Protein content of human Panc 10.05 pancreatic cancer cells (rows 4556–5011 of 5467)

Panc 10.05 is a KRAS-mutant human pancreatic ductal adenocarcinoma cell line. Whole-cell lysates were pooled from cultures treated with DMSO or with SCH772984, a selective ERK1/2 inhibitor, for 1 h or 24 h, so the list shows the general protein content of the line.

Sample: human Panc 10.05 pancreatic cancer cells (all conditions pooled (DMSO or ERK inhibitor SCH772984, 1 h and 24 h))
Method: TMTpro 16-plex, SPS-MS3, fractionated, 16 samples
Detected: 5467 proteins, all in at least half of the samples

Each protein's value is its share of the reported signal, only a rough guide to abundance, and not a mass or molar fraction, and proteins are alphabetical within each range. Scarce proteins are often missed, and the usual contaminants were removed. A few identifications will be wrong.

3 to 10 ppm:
ABLIM3
ACOT4
ACYP2
ADO
AGO3
AKT3
ALG10B/ALG10
ALKBH8
AMACR
AMMECR1
AMZ2
ANKRD2
ANKRD22
ANKRD40
APBB2
AREG
ARHGAP42
ARHGEF17
ARHGEF35
ARL14EP
ARL8A
ARMC9
ARMH3
ARNT
ASCC1
ATG101
ATN1
ATP11A
ATP11B
ATP6V1G1
ATPAF2
BAD
BAZ2B
BCAS3
BCKDK
BCL7B
BCLAF3
BEND3
BLTP3A
BORCS5
BORCS6
BORCS7
BPGM
BRAF
BRD1
BRD9
BTBD2
BUD13
C12orf57
C15orf39
C4orf33
C5orf22
C6orf89
CA9
CARMIL2
CCDC71L
CCDC97
CCNT2
CD68
CDC42EP4
CDCA8
CDK2AP1/CDK2AP2
CDK5RAP2
CDT1
CELSR1
CENPB
CENPK
CENPQ
CEP57
CINP
CNOT4
COA1
COQ6
COX14
COX17
CPNE8
CRABP1
CSRP2
CTSL
CTU1
CUEDC2
CWC25
CYB561
CYB5R4
CYBC1
CYTH2
CYTH3
DAB2IP
DAZAP2
DCAF10
DCAKD
DDA1
DDHD1
DERL1
DGKE
DHRS2
DHX58
DNAJC14
DNAJC16
DNAJC17
DNASE2
DOP1B
DPAGT1
DPCD
DPH3
DTL
EDEM2
EDEM3
EEF1AKMT2
EFCAB14
EHF
EID2
EIF2AK3
EIF5A2
ELOA
ELOVL1
EPB41L5
EPC2
EPDR1
EPHA1
EPHB4
EPM2AIP1
ERCC6
ESPL1
EYA3
FADS3
FAM120B
FAM168A
FAM168B
FAM3A
FAM8A1
FANCA
FARP2
FBRS
FBXL17
FBXL6
FBXO21
FBXO28
FBXW9
FCF1
FCHSD1
FCSK
FER
FIGNL1
FITM2
FKRP
FOXO3
FRMD5
GAS6
GATB
GBP4
GINS2
GJB3
GLRX2
GMNN
GMPR
GOLT1B
GORAB
GPATCH1
GPS2
GSKIP
GSTCD
GTF2A1
HABP4
HASPIN
HAUS1
HAUS8
HERPUD1
HERPUD2
HINT3
HMG20A
HMG20B
HMGXB4
HSCB
HSD3B7
HSPB8
HSPBAP1
ICA1
IFT56
IFT88
IGF1R
ILRUN
IMPACT
ING1
INO80
INO80E
INPP4A
INPP5K
INTS2
ISCA1
JCAD
KANSL2
KATNB1
KCT2
KDM1B
KIAA2013
KIF13A
KIF2B
KIFAP3
L3MBTL2
LDAH
LETMD1
LHPP
LIG4
LIN54
LONP2
LPIN2
LRIF1
LRRC8B
MAD2L1BP
MANSC1
MAP3K21
MAPK8
MARCHF6
MBTPS1
MDP1
MED18
MED19
MED20
MED21
MED22
MED6
MED9
METTL18
MFSD5
MMGT1
MOB2
MON1B
MPP7
MRGBP
MRM2
MRPL14
MRPL52
MRPL54
MRPS17
MRTFA
MSRB2
MT-CYB
MTARC1
MTARC2
MTFR1
MTHFSD
MTMR10
MTMR12
MTMR3
MTSS2
MUC20
MYH6/MYH7
MYL1/MYL3
N4BP1
NANP
NBR1
NDFIP2
NECTIN3
NFKBIE
NGRN
NIPA2
NKTR
NMNAT1
NOPCHAP1
NR2F2
NUDT12
NUFIP1
OMA1
OSBPL6
OSGEPL1
OSMR
P4HTM
PAN2
PAN3
PANK2
PANX1
PDCD2
PDE3B
PDXP
PGPEP1
PHF23
PIAS1
PIAS4
PICK1
PIGO
PIK3CB
PINX1
PKMYT1
PLCB1
PLPP2
PLXND1
PMF1
POLE2
POLR2M
POLR3G
POLR3H
POP4
PPM1H
PPP1CC
PPP1R3D
PPP2R3A
PRAME
PRELID3B
PRKAB2
PRR11
PRSS8
PRUNE1
PRXL2B
PTP4A2
PTTG1
PVR
PWWP2A
R3HDM4
RAB28
RAB29
RAD51
RAF1
RASSF7
RBIS
RBX1
RC3H1
RC3H2
RCOR3
REEP6
RELB
REST
RETREG2
RFFL
RFK
RFX5
RHBDD2
RNF135
RNF169
RNF7
RNLS
RPAP2
RSPRY1
RUNX1
S100A3
SACS
SAMD1
SAMD12
SAMD4A
SCRN2
SCYL3
SDHAF4
SEC14L1
SECISBP2L
SEMA7A
SENP6
SETD2
SHKBP1
SHROOM1
SIK3
SIN3B
SINHCAF
SIRT6
SKA3
SKP2
SLC12A6
SLC20A2
SLC25A32
SLC30A7
SLC35A1
SLC7A6OS
SLC9A1
SLC9A6
SLFN13
SMAD2
SNUPN
SNX15
SNX18
SNX33
SNX7
SP2
SP4
SPCS1
SPPL2B
SPRYD7
SRD5A3
STARD7
STEAP4
STIM2
SVIP
SYS1
TADA3
TAF10
TAMM41
TASOR2
TCF12
TDP2
TEFM
TENT4B
TGFA
TGFBR1
THAP12
TMCC1
TMEM102
TMEM141
TMEM192
TMEM230
TMEM259
TMUB2
TMX4
TNRC18
TOMM40L
TOP3B
TPBG
TRAF6
TRAF7
TRAPPC10
TRIM11
TRIM44
TRIM65
TRMT13
TRMT2A
TSEN15
TSPAN14
TSPAN9
TTC13
TWNK
TXNRD3
TYSND1
TYW1/TYW1B
UBAC1
UBE2A
UBE2G2
UBL7
UCKL1
UNC13B
UQCC3
USP19
USP32
UTP3
VGLL1
VPS72
VWA3B
WDR35
WDR59
WDR76
WNK2
WRAP73
WRN
XAF1
XPA
YEATS2
YEATS4
YIPF4
YIPF6
ZBTB33
ZDHHC17
ZFAND1
ZFYVE26
ZMYM1
ZNF146
ZNF609
ZNF644
ZNHIT2
ZNRF2
ZWINT